## Proteome of in vitro differentiated mouse Th17 cells (1 to 444 of 3110)

Naive mouse CD4 T cells were differentiated in culture into Th17 cells, the interleukin-17-producing helper subset, whose development depends on the transcription factor STAT3. Whole cells were lysed, digested and analysed by label-free mass spectrometry to give a protein inventory of wild-type Th17 cells.

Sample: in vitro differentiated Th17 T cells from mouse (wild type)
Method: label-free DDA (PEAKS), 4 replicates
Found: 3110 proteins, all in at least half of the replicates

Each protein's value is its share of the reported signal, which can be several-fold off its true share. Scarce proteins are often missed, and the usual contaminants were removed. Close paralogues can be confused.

symbol	protein_name	amount (ppm)	found_in
H4c1	Histone H4	71000	4/4
Gapdh	Glyceraldehyde-3-phosphate dehydrogenase	40000	4/4
Eno1	Alpha-enolase	25000	4/4
Pkm	Pyruvate kinase PKM	23000	4/4
Eef1a1	Elongation factor 1-alpha 1	17000	4/4
Pgk1	Phosphoglycerate kinase 1	16000	4/4
Ldha	L-lactate dehydrogenase A chain	15000	4/4
Ppia	Peptidyl-prolyl cis-trans isomerase A	13000	4/4
Hspa8	Heat shock cognate 71 kDa protein	11000	4/4
Aldoa	Fructose-bisphosphate aldolase A	11000	4/4
H2bc7	Histone H2B type 1-F/J/L	10000	4/4
Lcp1	Plastin-2	9600	4/4
Vim	Vimentin	9600	4/4
Hsp90ab1	Heat shock protein HSP 90-beta	9600	4/4
Eef2	Elongation factor 2	9400	4/4
Ncl	Nucleolin	9300	4/4
Tpi1	Triosephosphate isomerase	7800	4/4
Npm1	Nucleophosmin	7600	4/4
Hspd1	60 kDa heat shock protein, mitochondrial	7500	4/4
Rps27a	Ubiquitin-ribosomal protein eS31 fusion protein	7300	4/4
Ubc	Polyubiquitin-C	7300	4/4
Atp5f1b	ATP synthase F(1) complex catalytic subunit beta, mitochondrial	6800	4/4
Pfn1	Profilin-1	6600	4/4
Uba1	Ubiquitin-like modifier-activating enzyme 1	5900	4/4
Atp5f1a	ATP synthase F(1) complex subunit alpha, mitochondrial	5500	4/4
Hsp90aa1	Heat shock protein HSP 90-alpha	5200	4/4
Hspa5	Endoplasmic reticulum chaperone BiP	4900	4/4
Cfl1	Cofilin-1	4700	4/4
Pgam1	Phosphoglycerate mutase 1	4500	4/4
Rps3	Small ribosomal subunit protein uS3	4500	4/4
Tkt	Transketolase	4400	4/4
Hnrnpk	Heterogeneous nuclear ribonucleoprotein K	3900	4/4
Myh9	Myosin-9	3800	4/4
Mdh2	Malate dehydrogenase, mitochondrial	3800	4/4
Hsp90b1	Endoplasmin	3500	4/4
Tubb5	Tubulin beta-5 chain	3400	4/4
Rpsa	Small ribosomal subunit protein uS2	3400	4/4
H1-5	Histone H1.5	3400	4/4
Hnrnpu	Heterogeneous nuclear ribonucleoprotein U	3300	4/4
Ywhaz	14-3-3 protein zeta/delta	3200	4/4
Hnrnpa2b1	Heterogeneous nuclear ribonucleoproteins A2/B1	3200	4/4
Anxa2	Annexin A2	3200	4/4
Pdia3	Protein disulfide-isomerase A3	3200	4/4
H1-4	Histone H1.4	3000	4/4
Hspa9	Stress-70 protein, mitochondrial	2900	4/4
Cct2	T-complex protein 1 subunit beta	2800	4/4
Rpl4	Large ribosomal subunit protein uL4	2800	4/4
Rplp0	Large ribosomal subunit protein uL10	2700	4/4
Tgm2	Protein-glutamine gamma-glutamyltransferase 2	2700	4/4
Vcp	Transitional endoplasmic reticulum ATPase	2700	4/4
Rps3a	Small ribosomal subunit protein eS1	2700	4/4
Ptbp1	Polypyrimidine tract-binding protein 1	2700	4/4
Rack1	Small ribosomal subunit protein RACK1	2700	4/4
Arhgdia	Rho GDP-dissociation inhibitor 1	2700	4/4
Coro1a	Coronin-1A	2700	4/4
Cct3	T-complex protein 1 subunit gamma	2600	4/4
Rpl7	Large ribosomal subunit protein uL30	2600	4/4
Cct8	T-complex protein 1 subunit theta	2600	4/4
Tagln2	Transgelin-2	2500	4/4
Rps13	Small ribosomal subunit protein uS15	2500	4/4
Eef1g	Elongation factor 1-gamma	2500	4/4
Rps16	Small ribosomal subunit protein uS9	2400	4/4
Rps4x	Small ribosomal subunit protein eS4	2400	4/4
Hnrnpm	Heterogeneous nuclear ribonucleoprotein M	2400	4/4
Rps2	Small ribosomal subunit protein uS5	2400	4/4
P4hb	Protein disulfide-isomerase	2400	4/4
Cct4	T-complex protein 1 subunit delta	2400	4/4
Rpl6	Large ribosomal subunit protein eL6	2300	4/4
Hspe1	10 kDa heat shock protein, mitochondrial	2300	4/4
Rpl7a	Large ribosomal subunit protein eL8	2200	4/4
Tcp1	T-complex protein 1 subunit alpha	2200	4/4
H1-3	Histone H1.3	2200	4/4
Gpi	Glucose-6-phosphate isomerase	2200	4/4
Anxa6	Annexin A6	2200	4/4
Mif	Macrophage migration inhibitory factor	2100	4/4
Cltc	Clathrin heavy chain 1	2100	4/4
Rps9	Small ribosomal subunit protein uS4	2100	4/4
Vdac1	Non-selective voltage-gated ion channel VDAC1	2100	4/4
Eif5a	Eukaryotic translation initiation factor 5A-1	2100	4/4
Hnrnpf	Heterogeneous nuclear ribonucleoprotein F	2100	4/4
Rps8	Small ribosomal subunit protein eS8	2000	4/4
Pabpc1	Polyadenylate-binding protein 1	2000	4/4
Rplp2	Large ribosomal subunit protein P2	2000	4/4
Slc25a5	ADP/ATP translocase 2	2000	4/4
H1-2	Histone H1.2	2000	4/4
Cct5	T-complex protein 1 subunit epsilon	2000	4/4
H2bc1	Histone H2B type 1-A	2000	4/4
Rpl13	Large ribosomal subunit protein eL13	2000	4/4
Pa2g4	Proliferation-associated protein 2G4	1900	4/4
Ran	GTP-binding nuclear protein Ran	1900	4/4
Calr	Calreticulin	1900	4/4
Prdx1	Peroxiredoxin-1	1900	4/4
Rps7	Small ribosomal subunit protein eS7	1900	4/4
Ywhae	14-3-3 protein epsilon	1900	4/4
Hnrnpa3	Heterogeneous nuclear ribonucleoprotein A3	1800	4/4
Rpl18	Large ribosomal subunit protein eL18	1800	4/4
Ptma	Prothymosin alpha	1800	4/4
Stip1	Stress-induced-phosphoprotein 1	1700	4/4
Rpl10a	Large ribosomal subunit protein uL1	1700	4/4
Rpl3	Large ribosomal subunit protein uL3	1700	4/4
Macroh2a1	Core histone macro-H2A.1	1700	4/4
Mybbp1a	Myb-binding protein 1A	1700	4/4
Fasn	Fatty acid synthase	1700	4/4
Actb	Actin, cytoplasmic 1	1600	4/4
Aco2	Aconitate hydratase, mitochondrial	1600	4/4
Hnrnpa1	Heterogeneous nuclear ribonucleoprotein A1	1600	4/4
Prdx2	Peroxiredoxin-2	1600	4/4
Rps18	Small ribosomal subunit protein uS13	1600	4/4
Eif4a1	Eukaryotic initiation factor 4A-I	1600	4/4
Cct7	T-complex protein 1 subunit eta	1600	4/4
Acly	ATP-citrate synthase	1600	4/4
Shmt2	Serine hydroxymethyltransferase, mitochondrial	1500	4/4
Eef1d	Elongation factor 1-delta	1500	4/4
Hnrnpc	Heterogeneous nuclear ribonucleoproteins C1/C2	1500	4/4
Rpl13a	Large ribosomal subunit protein uL13	1500	4/4
Dars1	Aspartate--tRNA ligase, cytoplasmic	1500	4/4
Hspa4	Heat shock 70 kDa protein 4	1400	4/4
Kpnb1	Importin subunit beta-1	1400	4/4
Pfkp	ATP-dependent 6-phosphofructokinase, platelet type	1400	4/4
Rpl27	Large ribosomal subunit protein eL27	1400	4/4
Ldhc	L-lactate dehydrogenase C chain	1400	4/4
Lmnb1	Lamin-B1	1400	4/4
Got2	Aspartate aminotransferase, mitochondrial	1400	4/4
Rps6	Small ribosomal subunit protein eS6	1400	4/4
Rpl11	Large ribosomal subunit protein uL5	1400	4/4
Arhgdib	Rho GDP-dissociation inhibitor 2	1400	4/4
Atic	Bifunctional purine biosynthesis protein ATIC	1300	4/4
Eif5a2	Eukaryotic translation initiation factor 5A-2	1300	4/4
Hnrnpab	Heterogeneous nuclear ribonucleoprotein A/B	1300	4/4
Set	Protein SET	1300	4/4
Cfl2	Cofilin-2	1300	4/4
Rps15a	Small ribosomal subunit protein uS8	1300	4/4
Rpl5	Large ribosomal subunit protein uL18	1300	4/4
Rpl12	Large ribosomal subunit protein uL11	1300	4/4
Fbl	rRNA 2'-O-methyltransferase fibrillarin	1300	4/4
Cct6a	T-complex protein 1 subunit zeta	1300	4/4
Rps25	Small ribosomal subunit protein eS25	1300	4/4
Rpl23a	Large ribosomal subunit protein uL23	1300	4/4
H1-1	Histone H1.1	1300	4/4
Clic1	Chloride intracellular channel protein 1	1300	4/4
Rps17	Small ribosomal subunit protein eS17	1300	4/4
Got1	Aspartate aminotransferase, cytoplasmic	1300	4/4
Ddx21	Nucleolar RNA helicase 2	1300	4/4
Rps10	Small ribosomal subunit protein eS10	1300	4/4
Ahcy	Adenosylhomocysteinase	1300	4/4
Pklr	Pyruvate kinase PKLR	1200	4/4
Syncrip	Heterogeneous nuclear ribonucleoprotein Q	1200	4/4
Msn	Moesin	1200	4/4
Cap1	Adenylyl cyclase-associated protein 1	1200	4/4
Pls3	Plastin-3	1200	4/4
Rps14	Small ribosomal subunit protein uS11	1200	4/4
Fermt3	Fermitin family homolog 3	1200	4/4
Tln1	Talin-1	1200	4/4
Rps12	Small ribosomal subunit protein eS12	1200	4/4
Rpl23	Large ribosomal subunit protein uL14	1200	4/4
Pdia6	Protein disulfide-isomerase A6	1200	4/4
Rps19	Small ribosomal subunit protein eS19	1200	4/4
Phb1	Prohibitin 1	1200	4/4
Ddx5	Probable ATP-dependent RNA helicase DDX5	1100	4/4
Pcbp1	Poly(rC)-binding protein 1	1100	4/4
Stat1	Signal transducer and activator of transcription 1	1100	4/4
Prpf8	Pre-mRNA-processing-splicing factor 8	1100	4/4
Hnrnpl	Heterogeneous nuclear ribonucleoprotein L	1100	4/4
Canx	Calnexin	1100	4/4
Sfpq	Splicing factor, proline- and glutamine-rich	1100	4/4
Cs	Citrate synthase, mitochondrial	1100	4/4
Rps11	Small ribosomal subunit protein uS17	1100	4/4
Rpl9	Large ribosomal subunit protein uL6	1100	4/4
Dhx9	ATP-dependent RNA helicase A	1100	4/4
Cad	Multifunctional protein CAD	1000	4/4
Rpl14	Large ribosomal subunit protein eL14	1000	4/4
Wdr1	WD repeat-containing protein 1	1000	4/4
Trim28	Transcription intermediary factor 1-beta	1000	4/4
Rpl17	Large ribosomal subunit protein uL22	1000	4/4
Rps20	Small ribosomal subunit protein uS10	990	4/4
Vdac2	Non-selective voltage-gated ion channel VDAC2	990	4/4
Pebp1	Phosphatidylethanolamine-binding protein 1	980	4/4
Rps21	Small ribosomal subunit protein eS21	970	4/4
Ptpn6	Tyrosine-protein phosphatase non-receptor type 6	970	4/4
Hmgb2	High mobility group protein B2	970	4/4
Dpysl2	Dihydropyrimidinase-related protein 2	970	4/4
Vars1	Valine--tRNA ligase	970	4/4
Slc25a3	Solute carrier family 25 member 3	950	4/4
Nop56	Nucleolar protein 56	950	4/4
Pcna	Proliferating cell nuclear antigen	950	4/4
Rps24	Small ribosomal subunit protein eS24	940	4/4
Rpl15	Large ribosomal subunit protein eL15	940	4/4
Actr3	Actin-related protein 3	940	4/4
Tpm3	Tropomyosin alpha-3 chain	940	4/4
Rps26	Small ribosomal subunit protein eS26	930	4/4
Flna	Filamin-A	930	4/4
Dync1h1	Cytoplasmic dynein 1 heavy chain 1	930	4/4
Actn4	Alpha-actinin-4	920	4/4
Phb2	Prohibitin-2	920	4/4
Eef1b	Elongation factor 1-beta	920	4/4
Rpl24	Large ribosomal subunit protein eL24	910	4/4
Sod1	Superoxide dismutase [Cu-Zn]	900	4/4
Rps5	Small ribosomal subunit protein uS7	900	4/4
Tpt1	Translationally-controlled tumor protein	900	4/4
Eprs1	Bifunctional glutamate/proline--tRNA ligase	890	4/4
Glud1	Glutamate dehydrogenase 1, mitochondrial	890	4/4
Rpl8	Large ribosomal subunit protein uL2	880	4/4
Psma7	Proteasome subunit alpha type-7	870	4/4
Esyt1	Extended synaptotagmin-1	870	4/4
Snd1	Staphylococcal nuclease domain-containing protein 1	870	4/4
Srsf1	Serine/arginine-rich splicing factor 1	860	4/4
Ruvbl1	RuvB-like 1	850	4/4
Hist2h2aa1	Histone H2A type 2-A	850	4/4
Eif2s1	Eukaryotic translation initiation factor 2 subunit 1	850	4/4
Tmsb4x	Thymosin beta-4	850	4/4
Samhd1	Deoxynucleoside triphosphate triphosphohydrolase SAMHD1	850	4/4
Iqgap1	Ras GTPase-activating-like protein IQGAP1	850	4/4
Cndp2	Cytosolic non-specific dipeptidase	840	4/4
Psme1	Proteasome activator complex subunit 1	840	4/4
Capg	Macrophage-capping protein	840	4/4
Lgals1	Galectin-1	820	4/4
Eif3a	Eukaryotic translation initiation factor 3 subunit A	820	4/4
Sars1	Serine--tRNA ligase, cytoplasmic	810	4/4
Anxa5	Annexin A5	810	4/4
Mthfd1	C-1-tetrahydrofolate synthase, cytoplasmic	810	4/4
Rnh1	Ribonuclease inhibitor	810	4/4
Sf3b3	Splicing factor 3B subunit 3	800	4/4
Txn	Thioredoxin	800	4/4
Satb1	DNA-binding protein SATB1	780	4/4
Gdi2	Rab GDP dissociation inhibitor beta	780	4/4
Hk1	Hexokinase-1	780	4/4
Arpc4	Actin-related protein 2/3 complex subunit 4	780	4/4
Fus	RNA-binding protein FUS	780	4/4
Ero1a	ERO1-like protein alpha	770	4/4
Ruvbl2	RuvB-like 2	770	4/4
Nme2	Nucleoside diphosphate kinase B	770	4/4
Actr2	Actin-related protein 2	770	4/4
Srsf2	Serine/arginine-rich splicing factor 2	770	4/4
Ppp2r1a	Serine/threonine-protein phosphatase 2A 65 kDa regulatory subunit A alpha isoform	770	4/4
Park7	Parkinson disease protein 7 homolog	770	4/4
Hmgb1	High mobility group protein B1	770	4/4
Psat1	Phosphoserine aminotransferase	760	4/4
Ptprc	Receptor-type tyrosine-protein phosphatase C	760	4/4
Prdx5	Peroxiredoxin-5, mitochondrial	750	4/4
Rpl21	Large ribosomal subunit protein eL21	750	4/4
Srsf3	Serine/arginine-rich splicing factor 3	750	4/4
Nap1l1	Nucleosome assembly protein 1-like 1	750	4/4
Nono	Non-POU domain-containing octamer-binding protein	740	4/4
Serbp1	SERPINE1 mRNA-binding protein 1	740	4/4
Nop58	Nucleolar protein 58	730	4/4
Mthfd1l	Monofunctional C1-tetrahydrofolate synthase, mitochondrial	730	4/4
Ipo5	Importin-5	720	4/4
Snrnp200	U5 small nuclear ribonucleoprotein 200 kDa helicase	710	4/4
Uba1y	Ubiquitin-like modifier-activating enzyme 1 Y	710	4/4
Pgm1	Phosphoglucomutase-1	700	4/4
Naca	Nascent polypeptide-associated complex subunit alpha	700	4/4
Ppib	Peptidyl-prolyl cis-trans isomerase B	700	4/4
Psmb4	Proteasome subunit beta type-4	700	4/4
Psmc3	26S proteasome regulatory subunit 6A	700	4/4
Eif4a3	Eukaryotic initiation factor 4A-III	690	4/4
Phgdh	D-3-phosphoglycerate dehydrogenase	690	4/4
Rpl27a	Large ribosomal subunit protein uL15	680	4/4
Eftud2	116 kDa U5 small nuclear ribonucleoprotein component	680	4/4
Alyref	THO complex subunit 4	680	4/4
Tufm	Elongation factor Tu, mitochondrial	670	4/4
Arpc2	Actin-related protein 2/3 complex subunit 2	670	4/4
Nsun2	RNA cytosine C(5)-methyltransferase NSUN2	670	4/4
Elavl1	ELAV-like protein 1	670	4/4
Psmd3	26S proteasome non-ATPase regulatory subunit 3	660	4/4
Rpn1	Dolichyl-diphosphooligosaccharide--protein glycosyltransferase subunit 1	660	4/4
Cand1	Cullin-associated NEDD8-dissociated protein 1	660	4/4
Fkbp1a	Peptidyl-prolyl cis-trans isomerase FKBP1A	650	4/4
Rps28	Small ribosomal subunit protein eS28	650	4/4
Sf3b1	Splicing factor 3B subunit 1	650	4/4
Atp5po	ATP synthase peripheral stalk subunit OSCP, mitochondrial	650	4/4
Mdh1	Malate dehydrogenase, cytoplasmic	640	4/4
Rpl10	Large ribosomal subunit protein uL16	640	4/4
Rpl22	Large ribosomal subunit protein eL22	640	4/4
Rpl31	Large ribosomal subunit protein eL31	640	4/4
Btf3	Transcription factor BTF3	640	4/4
Lars1	Leucine--tRNA ligase, cytoplasmic	630	4/4
Psma1	Proteasome subunit alpha type-1	630	4/4
Ranbp1	Ran-specific GTPase-activating protein	630	4/4
H2az2	Histone H2A.V	620	4/4
Rpl26	Large ribosomal subunit protein uL24	620	4/4
Prdx6	Peroxiredoxin-6	620	4/4
Nup98	Nuclear pore complex protein Nup98-Nup96	620	4/4
Srrm2	Serine/arginine repetitive matrix protein 2	610	4/4
Akr1b1	Aldo-keto reductase family 1 member B1	610	4/4
Ppa1	Inorganic pyrophosphatase	610	4/4
Psma8	Proteasome subunit alpha type-8	610	4/4
Cacybp	Calcyclin-binding protein	610	4/4
Xpo1	Exportin-1	610	4/4
Matr3	Matrin-3	610	4/4
Iars1	Isoleucine--tRNA ligase, cytoplasmic	610	4/4
Tmsb10	Thymosin beta-10	610	4/4
Srsf7	Serine/arginine-rich splicing factor 7	610	4/4
Rpl35	Large ribosomal subunit protein uL29	600	4/4
Smarca5	SWI/SNF-related matrix-associated actin-dependent regulator of chromatin subfamily A member 5	590	4/4
Lman2	Vesicular integral-membrane protein VIP36	590	4/4
Pdcd6ip	Programmed cell death 6-interacting protein	590	4/4
Mcm7	DNA replication licensing factor MCM7	580	4/4
Galk1	Galactokinase	580	4/4
Vdac3	Non-selective voltage-gated ion channel VDAC3	580	4/4
Gart	Trifunctional purine biosynthetic protein adenosine-3	580	4/4
Psmd11	26S proteasome non-ATPase regulatory subunit 11	580	4/4
Acat1	Acetyl-CoA acetyltransferase, mitochondrial	570	4/4
Rpl19	Large ribosomal subunit protein eL19	570	4/4
Psma6	Proteasome subunit alpha type-6	570	4/4
Rpl35a	Large ribosomal subunit protein eL33	560	4/4
Ddt	D-dopachrome decarboxylase	560	4/4
Fubp1	Far upstream element-binding protein 1	560	4/4
Pgd	6-phosphogluconate dehydrogenase, decarboxylating	560	4/4
Ssb	Lupus La protein homolog	560	4/4
Cycs	Cytochrome c, somatic	550	4/4
Khsrp	Far upstream element-binding protein 2	550	4/4
Aprt	Adenine phosphoribosyltransferase	550	4/4
Rpl34	Large ribosomal subunit protein eL34	540	4/4
Rpn2	Dolichyl-diphosphooligosaccharide--protein glycosyltransferase subunit 2	530	4/4
Psmd2	26S proteasome non-ATPase regulatory subunit 2	530	4/4
Prep	Prolyl endopeptidase	530	4/4
Mcm2	DNA replication licensing factor MCM2	530	4/4
Hnrnpd	Heterogeneous nuclear ribonucleoprotein D0	530	4/4
Cox4i1	Cytochrome c oxidase subunit 4 isoform 1, mitochondrial	530	4/4
Tardbp	TAR DNA-binding protein 43	530	4/4
Anp32a	Acidic leucine-rich nuclear phosphoprotein 32 family member A	520	4/4
Snrpd2	Small nuclear ribonucleoprotein Sm D2	520	4/4
Lonp1	Lon protease homolog, mitochondrial	520	4/4
Mcm3	DNA replication licensing factor MCM3	520	4/4
Gars1	Glycine--tRNA ligase	510	4/4
Psmc2	26S proteasome regulatory subunit 7	510	4/4
Ganab	Neutral alpha-glucosidase AB	510	4/4
Psmb3	Proteasome subunit beta type-3	510	4/4
Cyrib	CYFIP-related Rac1 interactor B	500	4/4
U2af2	Splicing factor U2AF 65 kDa subunit	500	4/4
Oat	Ornithine aminotransferase, mitochondrial	500	4/4
Mars1	Methionine--tRNA ligase, cytoplasmic	500	4/4
Calm3	Calmodulin-3	500	4/4
Atp5pd	ATP synthase peripheral stalk subunit d, mitochondrial	500	4/4
Impdh2	Inosine-5'-monophosphate dehydrogenase 2	500	4/4
Psma2	Proteasome subunit alpha type-2	500	4/4
Alyref2	Aly/REF export factor 2	490	4/4
Hdgf	Hepatoma-derived growth factor	490	4/4
Capza1	F-actin-capping protein subunit alpha-1	490	4/4
Psme2	Proteasome activator complex subunit 2	490	4/4
Gatm	Glycine amidinotransferase, mitochondrial	490	4/4
Aars1	Alanine--tRNA ligase, cytoplasmic	490	4/4
Pcbp2	Poly(rC)-binding protein 2	490	4/4
Rars1	Arginine--tRNA ligase, cytoplasmic	480	4/4
Pfkl	ATP-dependent 6-phosphofructokinase, liver type	480	4/4
Nars1	Asparagine--tRNA ligase, cytoplasmic	480	4/4
Pdia4	Protein disulfide-isomerase A4	480	4/4
Ywhah	14-3-3 protein eta	480	4/4
Rps15	Small ribosomal subunit protein uS19	480	4/4
Myo1g	Unconventional myosin-Ig	470	4/4
Psmd14	26S proteasome non-ATPase regulatory subunit 14	470	4/4
Stat3	Signal transducer and activator of transcription 3	470	4/4
Ak2	Adenylate kinase 2, mitochondrial	460	4/4
Copa	Coatomer subunit alpha	460	4/4
Pak2	Serine/threonine-protein kinase PAK 2	460	4/4
Eif3b	Eukaryotic translation initiation factor 3 subunit B	460	4/4
Actg1	Actin, cytoplasmic 2	460	4/4
Capzb	F-actin-capping protein subunit beta	450	4/4
Aldoc	Fructose-bisphosphate aldolase C	450	4/4
Ube2n	Ubiquitin-conjugating enzyme E2 N	450	4/4
Rsl1d1	Ribosomal L1 domain-containing protein 1	450	4/4
Eif3l	Eukaryotic translation initiation factor 3 subunit L	450	4/4
Psmb1	Proteasome subunit beta type-1	450	4/4
Cdc42	Cell division control protein 42 homolog	450	4/4
Hyou1	Hypoxia up-regulated protein 1	450	4/4
Rpl38	Large ribosomal subunit protein eL38	450	4/4
Sumo3	Small ubiquitin-related modifier 3	450	4/4
Rcc1	Regulator of chromosome condensation	450	4/4
Gstp1	Glutathione S-transferase P 1	450	4/4
Hsd17b10	3-hydroxyacyl-CoA dehydrogenase type-2	440	4/4
Slc25a4	ADP/ATP translocase 1	440	4/4
Kars1	Lysine--tRNA ligase	440	4/4
Gmps	GMP synthase [glutamine-hydrolyzing]	440	4/4
Srm	Spermidine synthase	440	4/4
Sub1	Activated RNA polymerase II transcriptional coactivator p15	440	4/4
Eif3c	Eukaryotic translation initiation factor 3 subunit C	440	4/4
Myl12b	Myosin regulatory light chain 12B	440	4/4
Dkc1	H/ACA ribonucleoprotein complex subunit DKC1	440	4/4
Psmd1	26S proteasome non-ATPase regulatory subunit 1	440	4/4
Adsl	Adenylosuccinate lyase	430	4/4
Dhx15	ATP-dependent RNA helicase DHX15	430	4/4
Hprt1	Hypoxanthine-guanine phosphoribosyltransferase	430	4/4
Mcm5	DNA replication licensing factor MCM5	430	4/4
Etfa	Electron transfer flavoprotein subunit alpha, mitochondrial	430	4/4
Eif3e	Eukaryotic translation initiation factor 3 subunit E	430	4/4
Cbx3	Chromobox protein homolog 3	430	4/4
Pfas	Phosphoribosylformylglycinamidine synthase	430	4/4
Atp1a1	Sodium/potassium-transporting ATPase subunit alpha-1	430	4/4
St13	Hsc70-interacting protein	430	4/4
Psma3	Proteasome subunit alpha type-3	420	4/4
Fh	Fumarate hydratase, mitochondrial	420	4/4
Psmc6	26S proteasome regulatory subunit 10B	420	4/4
Ddx39b	Spliceosome RNA helicase Ddx39b	420	4/4
Rtcb	RNA-splicing ligase RtcB homolog	420	4/4
Ssrp1	FACT complex subunit SSRP1	420	4/4
Fabp5	Fatty acid-binding protein 5	420	4/4
Fdps	Farnesyl pyrophosphate synthase	420	4/4
Fbll1	RNA 2'-O-methyltransferase FBLL1	420	4/4
Txnl1	Thioredoxin-like protein 1	420	4/4
Arpc5	Actin-related protein 2/3 complex subunit 5	420	4/4
Snrpd3	Small nuclear ribonucleoprotein Sm D3	410	4/4
Nme1	Nucleoside diphosphate kinase A	410	4/4
Fkbp4	Peptidyl-prolyl cis-trans isomerase FKBP4	410	4/4
Rab11b	Ras-related protein Rab-11B	410	4/4
Themis	Protein THEMIS	410	4/4
Anp32b	Acidic leucine-rich nuclear phosphoprotein 32 family member B	400	4/4
Psmd12	26S proteasome non-ATPase regulatory subunit 12	400	4/4
Psmc5	26S proteasome regulatory subunit 8	400	4/4
Ppid	Peptidyl-prolyl cis-trans isomerase D	400	4/4
Dbi	Acyl-CoA-binding protein	400	4/4
Eno2	Gamma-enolase	400	3/4
Hk2	Hexokinase-2	400	4/4
Psma4	Proteasome subunit alpha type-4	400	4/4
Tpm1	Tropomyosin alpha-1 chain	400	4/4
Gimap4	GTPase IMAP family member 4	400	4/4
Tpp2	Tripeptidyl-peptidase 2	400	4/4
Nap1l4	Nucleosome assembly protein 1-like 4	400	4/4
Uqcrc2	Cytochrome b-c1 complex subunit 2, mitochondrial	400	4/4
Psmc1	26S proteasome regulatory subunit 4	390	4/4
Ybx1	Y-box-binding protein 1	390	4/4
Psmb8	Proteasome subunit beta type-8	390	4/4
Mki67	Proliferation marker protein Ki-67	390	4/4
Idh3a	Isocitrate dehydrogenase [NAD] subunit alpha, mitochondrial	390	4/4
Des	Desmin	390	4/4
Psmd13	26S proteasome non-ATPase regulatory subunit 13	390	4/4
Rcc2	Protein RCC2	380	4/4
Cotl1	Coactosin-like protein	380	4/4
Mcm6	DNA replication licensing factor MCM6	380	4/4
Arf1	ADP-ribosylation factor 1	380	4/4
Rab7a	Ras-related protein Rab-7a	380	4/4
Etf1	Eukaryotic peptide chain release factor subunit 1	380	4/4
Stat5a	Signal transducer and activator of transcription 5A	380	4/4
Arpc1b	Actin-related protein 2/3 complex subunit 1B	380	4/4
Arf3	ADP-ribosylation factor 3	380	4/4
Psma5	Proteasome subunit alpha type-5	380	4/4
Tfrc	Transferrin receptor protein 1	380	4/4
Eif4h	Eukaryotic translation initiation factor 4H	380	4/4
Psmc4	26S proteasome regulatory subunit 6B	380	4/4
Sri	Sorcin	380	4/4
Atp5mg	ATP synthase F(0) complex subunit g, mitochondrial	380	4/4
Rac2	Ras-related C3 botulinum toxin substrate 2	380	4/4
Supt16h	FACT complex subunit SPT16	380	4/4
Aldh2	Aldehyde dehydrogenase, mitochondrial	380	4/4
Ube2l3	Ubiquitin-conjugating enzyme E2 L3	380	4/4

Glycolytic enzymes such as GAPDH, enolase, pyruvate kinase, phosphoglycerate kinase and lactate dehydrogenase A dominate the top of the list, as expected for activated, proliferating T cells, which rely heavily on aerobic glycolysis. The leukocyte proteins plastin-2 (Lcp1) and Nckap1l are detected alongside histones, translation factors and chaperones.